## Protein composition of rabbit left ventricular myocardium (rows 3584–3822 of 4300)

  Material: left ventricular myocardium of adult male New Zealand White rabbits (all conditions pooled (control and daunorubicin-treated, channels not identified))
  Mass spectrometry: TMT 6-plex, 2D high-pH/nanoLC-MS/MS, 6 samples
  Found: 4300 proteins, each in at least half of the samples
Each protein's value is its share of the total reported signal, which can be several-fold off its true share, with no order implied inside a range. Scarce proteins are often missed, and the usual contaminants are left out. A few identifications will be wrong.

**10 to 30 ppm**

| id | protein name |
| --- | --- |
| A0A5F9CC05 | Coronin |
| A0A5F9CCN1 | Interleukin-18 |
| A0A5F9CI50 | TBC1 domain family member 23 |
| A0A5F9CN11 | WD repeat domain 41 |
| A0A5F9CPN5 | Aldedh domain-containing protein |
| A0A5F9CT53 | FIP1-like 1 protein |
| A0A5F9CUS6 | Syntaxin-6_N domain-containing protein |
| A0A5F9D479 | Ribulose-phosphate 3-epimerase |
| A0A5F9D8Y0 | SWI/SNF related, matrix associated, actin dependent regulator of chromatin, subfamily e, member 1 |
| A0A5F9DA41 | Insulin-like growth factor-binding protein 2 |
| A0A5F9DD05 | Death domain-containing protein |
| ABCA6 | ATP binding cassette subfamily A member 6 |
| ABCD1 | ATP binding cassette subfamily D member 1 |
| ABHD4 | Abhydrolase domain containing 4 |
| ACOT7 | Acyl-CoA thioesterase 7 |
| ACOX2 | Peroxisomal acyl-coenzyme A oxidase 2 |
| ALG11 | GDP-Man:Man(3)GlcNAc(2)-PP-Dol alpha-1,2-mannosyltransferase |
| ANO6 | Anoctamin |
| AP1M1 | Adaptor related protein complex 1 subunit mu 1 |
| AP3S2 | Adaptor related protein complex 3 subunit sigma 2 |
| ARMCX3 | Armadillo repeat containing X-linked 3 |
| ASNS | Asparagine synthetase [glutamine-hydrolyzing] |
| ASRGL1 | Asparaginase-like protein 1 |
| ATG4B | Cysteine protease |
| ATG9A | Autophagy-related protein 9 |
| ATP2C1 | Calcium-transporting ATPase |
| B3GAT3 | Galactosylgalactosylxylosylprotein 3-beta-glucuronosyltransferase |
| BDH2 | 3-hydroxybutyrate dehydrogenase 2 |
| BUD31 | Protein BUD31 homolog |
| C1QA | Complement C1q subcomponent subunit A |
| C1QB | Complement C1q B chain |
| CA14 | Carbonic anhydrase 14 |
| CADM1 | Cell adhesion molecule 1 |
| CAMLG | Calcium signal-modulating cyclophilin ligand |
| CARD19 | Caspase recruitment domain-containing protein 19 |
| CCDC12 | Coiled-coil domain containing 12 |
| CCDC25 | Coiled-coil domain-containing protein 25 |
| CD74 | CD74 molecule |
| CDC42BPA | Non-specific serine/threonine protein kinase |
| CDK16 | Cyclin dependent kinase 16 |
| CDKN2C | Cyclin dependent kinase inhibitor 2C |
| CERT1 | Ceramide transfer protein |
| CHMP5 | Charged multivesicular body protein 5 |
| CIAO2A | Cytosolic iron-sulfur assembly component 2A |
| COMMD3 | COMM domain-containing protein 3 |
| COX18 | Cytochrome c oxidase assembly factor COX18 |
| CPN2 | Carboxypeptidase N subunit 2 |
| CPSF2 | Cleavage and polyadenylation specificity factor subunit 2 |
| CPSF7 | Cleavage and polyadenylation specific factor 7 |
| CREB1 | cAMP responsive element binding protein 1 |
| CRELD1 | Protein disulfide-isomerase |
| CRIP3 | Cysteine rich protein 3 |
| CSNK1D | Casein kinase I isoform delta |
| CSNK1G3 | Non-specific serine/threonine protein kinase |
| CTSK | Cathepsin K |
| CYP2B4 | Cytochrome P450 2B4 |
| DDX21 | RNA helicase |
| DDX23 | RNA helicase |
| DERL1 | Derlin |
| DIS3 | DIS3 homolog, exosome endoribonuclease and 3-5 exoribonuclease |
| DOCK7 | Dedicator of cytokinesis 7 |
| DOCK9 | Dedicator of cytokinesis 9 |
| DYRK1A | Dual specificity tyrosine-phosphorylation-regulated kinase 1A |
| ECM1 | Extracellular matrix protein 1 |
| EDNRA | Endothelin receptor type A |
| EIF4E2 | Eukaryotic translation initiation factor 4E family member 2 |
| EML4 | EMAP like 4 |
| ENO2 | 2-phospho-D-glycerate hydro-lyase |
| ERBB4 | Receptor protein-tyrosine kinase |
| ERI3 | ERI1 exoribonuclease family member 3 |
| F11 | Uncharacterized protein |
| F12 | Coagulation factor XII |
| FADS3 | Fatty acid desaturase 3 |
| FAM160B1 | Family with sequence similarity 160 member B1 |
| FAM50B | Family with sequence similarity 50 member A |
| FAM76A | Family with sequence similarity 76 member A |
| FKBP14 | Peptidylprolyl isomerase |
| FMR1 | Synaptic functional regulator FMR1 |
| FRMD8 | FERM domain containing 8 |
| FYTTD1 | Forty-two-three domain-containing protein 1 |
| G1SF18 | Carboxylic ester hydrolase |
| G1SMD4 | t-SNARE coiled-coil homology domain-containing protein |
| G1SMK4 | uridine/cytidine kinase |
| G1SR91 | XAF1_C domain-containing protein |
| G1SWK1 | Protein kinase domain-containing protein |
| G1SWW6 | AP complex mu/sigma subunit domain-containing protein |
| G1SXG8 | Peptidylprolyl isomerase |
| G1SZB9 | Proteasome assembly chaperone 4 |
| G1T271 | S1 domain-containing protein |
| G1T2G9 | Gluconokinase |
| G1TBC5 | Short-chain dehydrogenase/reductase 3 |
| G1TCX4 | Inositol-1-monophosphatase |
| G1TDJ5 | EF-hand domain-containing protein |
| G1TK32 | PFK domain-containing protein |
| G1TQP6 | ADP ribosylation factor like GTPase 2 |
| G1TUF2 | Death associated protein |
| G1TUP2 | IRG-type G domain-containing protein |
| G1TY38 | Interferon induced protein with tetratricopeptide repeats 5 |
| G1U1T8 | Glia maturation factor |
| G1U2Q3 | Apolipoprotein C-II |
| G1U427 | CS domain-containing protein |
| G1U8B3 | CTP_transf_like domain-containing protein |
| GAPVD1 | GTPase activating protein and VPS9 domains 1 |
| GIT2 | GIT ArfGAP 2 |
| GNAI1 | G protein subunit alpha i1 |
| GNB1L | G protein subunit beta 1 like |
| GOLGA7 | Golgin A7 |
| GOLT1B | Golgi transport 1B |
| GOSR1 | Golgi SNAP receptor complex member 1 |
| GOSR2 | Golgi SNAP receptor complex member 2 |
| GPAT4 | Glycerol-3-phosphate acyltransferase 4 |
| GRAMD4 | GRAM domain containing 4 |
| GUCY1A1 | Guanylate cyclase |
| HACL1 | 2-hydroxyacyl-CoA lyase 1 |
| HDDC3 | HD domain containing 3 |
| HSPA14 | Heat shock protein family A (Hsp70) member 14 |
| IKBKG | Inhibitor of nuclear factor kappa B kinase regulatory subunit gamma |
| IL16 | Pro-interleukin-16 |
| JAGN1 | Jagunal homolog 1 |
| JCHAIN | Immunoglobulin J chain |
| KIAA1671 | KIAA1671 |
| KIF1B | Kinesin family member 1B |
| KLHDC8A | Kelch domain containing 8A |
| LAGE3 | L antigen family member 3 |
| LBH | Protein LBH |
| LBR | 3-beta-hydroxysterol Delta (14)-reductase |
| LGALS8 | Galectin |
| LIPE | Hormone-sensitive lipase |
| LMBRD1 | LMBR1 domain containing 1 |
| LONP2 | Lon protease homolog 2, peroxisomal |
| LPGAT1 | Lysophosphatidylglycerol acyltransferase 1 |
| LTF | Lactotransferrin |
| MCUR1 | Mitochondrial calcium uniporter regulator 1 |
| MIEF2 | Mitochondrial elongation factor 2 |
| MOB2 | MOB kinase activator 2 |
| MPDZ | Multiple PDZ domain crumbs cell polarity complex component |
| MRM1 | Mitochondrial rRNA methyltransferase 1 |
| MRPL55 | Mitochondrial ribosomal protein L55 |
| MT-ND4 | NADH-ubiquinone oxidoreductase chain 4 |
| MTM1 | Myotubularin |
| MYBPC1 | Myosin binding protein C, slow type |
| MYH3 | Myosin-2 |
| MYO1F | Myosin IF |
| NAA38 | N(alpha)-acetyltransferase 38, NatC auxiliary subunit |
| NCOA5 | Nuclear receptor coactivator 5 |
| NCSTN | Nicastrin |
| NHP2 | Ribonucloprotein |
| NPPA | Natriuretic peptides A |
| NSDHL | NAD(P) dependent steroid dehydrogenase-like |
| NUP155 | Nucleoporin 155 |
| NUP210 | Nucleoporin 210 |
| ODR4 | Protein odr-4 homolog |
| OMA1 | OMA1 zinc metallopeptidase |
| ORMDL3 | ORM1-like protein |
| OVCA2 | Esterase OVCA2 |
| P01879 | Ig alpha chain C region |
| PACS1 | Phosphofurin acidic cluster sorting protein 1 |
| PAPSS2 | 3-phosphoadenosine-5-phosphosulfate synthase |
| PARP4 | Poly [ADP-ribose] polymerase |
| PARP9 | Poly(ADP-ribose) polymerase family member 9 |
| PDE8A | Phosphodiesterase |
| PDS5B | PDS5 cohesin associated factor B |
| PFKFB2 | 6-phosphofructo-2-kinase |
| PGLYRP2 | Peptidoglycan recognition protein 2 |
| PIP4K2C | Phosphatidylinositol-5-phosphate 4-kinase type 2 gamma |
| PLBD2 | Phospholipase B-like |
| PNKD | PNKD metallo-beta-lactamase domain containing |
| POLR2H | DNA-directed RNA polymerases I, II, and III subunit RPABC3 |
| POMGNT2 | Extracellular O-linked N-acetylglucosamine transferase-like |
| PON2 | Paraoxonase 2 |
| PPP1CC | Serine/threonine-protein phosphatase |
| PROC | Vitamin K-dependent protein C |
| PROS1 | Vitamin K-dependent protein S |
| PSMB6 | Proteasome endopeptidase complex |
| PTDSS1 | L-serine-phosphatidylethanolamine phosphatidyltransferase |
| PTPMT1 | Protein tyrosine phosphatase mitochondrial 1 |
| RAB27B | Small monomeric GTPase |
| RAB28 | RAB28, member RAS oncogene family |
| RAB3D | RAB3D, member RAS oncogene family |
| RARRES2 | Chemerin |
| REPS1 | RALBP1 associated Eps domain containing 1 |
| RNF11 | Ring finger protein 11 |
| RNF14 | RBR-type E3 ubiquitin transferase |
| RPA3 | Replication protein A3 |
| RPAP1 | RNA polymerase II associated protein 1 |
| RTF1 | RTF1 homolog, Paf1/RNA polymerase II complex component |
| S100A9 | Protein S100-A9 |
| SEC23B | Protein transport protein SEC23 |
| SEC61A2 | SEC61 translocon alpha 2 subunit |
| SH3BGRL2 | SH3 domain-binding glutamic acid-rich-like protein |
| SHBG | Sex hormone-binding globulin |
| SIAE | Sialic acid acetylesterase |
| SIGMAR1 | Sigma 1-type opioid receptor |
| SLC12A2 | Solute carrier family 12 member 2 |
| SLC12A9 | Solute carrier family 12 member 9 |
| SLC25A51 | Solute carrier family 25 member 51 |
| SLC27A4 | Solute carrier family 27 member 4 |
| SLC7A5 | Large neutral amino acids transporter small subunit 1 |
| SLC9A1 | Sodium/hydrogen exchanger 1 |
| SPAG1 | Sperm associated antigen 1 |
| STIM1 | Stromal interaction molecule 1 |
| STK10 | Non-specific serine/threonine protein kinase |
| TAF7 | TATA-box binding protein associated factor 7 |
| TBC1D24 | TBC1 domain family member 24 |
| TCF25 | Transcription factor 25 |
| TDRD3 | Tudor domain-containing protein 3 |
| TFPI | Tissue factor pathway inhibitor |
| THG1L | tRNA(His) guanylyltransferase |
| THY1 | Thy-1 antigen |
| TIAL1 | TIA1 cytotoxic granule associated RNA binding protein like 1 |
| TM9SF2 | Transmembrane 9 superfamily member |
| TMEM230 | Transmembrane protein 230 |
| TMEM63B | Transmembrane protein 63B |
| TNPO2 | Transportin 2 |
| TRMT1 | tRNA (guanine(26)-N(2))-dimethyltransferase |
| TRMU | Mitochondrial tRNA-specific 2-thiouridylase 1 |
| TXNIP | Thioredoxin interacting protein |
| U2AF1L4 | U2 small nuclear RNA auxiliary factor 1 like 4 |
| UBE2Q1 | Ubiquitin conjugating enzyme E2 Q1 |
| UGGT2 | UDP-glucose glycoprotein glucosyltransferase 2 |
| UROD | Uroporphyrinogen decarboxylase |
| USP13 | Ubiquitin carboxyl-terminal hydrolase |
| VAC14 | Protein VAC14 homolog |
| VGLL4 | Phosphatidate cytidylyltransferase, mitochondrial |
| VPS18 | Vacuolar protein sorting-associated protein 18 homolog |
| XYLB | Xylulose kinase |
| YIPF3 | Protein YIPF3 |
| ZC2HC1A | Zinc finger C2HC-type containing 1A |
| ZFR | Zinc finger RNA binding protein |
| ZNF622 | Zinc finger protein 622 |
| ZRANB2 | Zinc finger Ran-binding domain-containing protein 2 |

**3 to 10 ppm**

| id | protein name |
| --- | --- |
| ARHGEF37 | Rho guanine nucleotide exchange factor 37 |
| CTTNBP2NL | CTTNBP2 N-terminal like |
| IL1RN | Interleukin-1 receptor antagonist protein |
| IPO4 | Importin 4 |
| PLXNA1 | Plexin A1 |
| SELENOM | Sep15_SelM domain-containing protein |
| TANGO2 | Transport and golgi organization 2 homolog |
| U3KPD1 | Glutathione transferase |